**nrdJ (Vitamin B12-dependent ribonucleotide reductase), Cupriavidus metallidurans**

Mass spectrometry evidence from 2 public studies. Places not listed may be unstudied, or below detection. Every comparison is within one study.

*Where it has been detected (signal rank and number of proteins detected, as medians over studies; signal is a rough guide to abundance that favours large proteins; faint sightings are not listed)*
cultured cells	no. 1200 of 1900 (2 studies)

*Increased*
Cupriavidus metallidurans CH34 cells in mineral water; copper ions (3 days) vs untreated: 2.2x (n=3)
Cupriavidus metallidurans CH34 cells in mineral water; copper ions (4 days) vs untreated: 2.7x (n=3)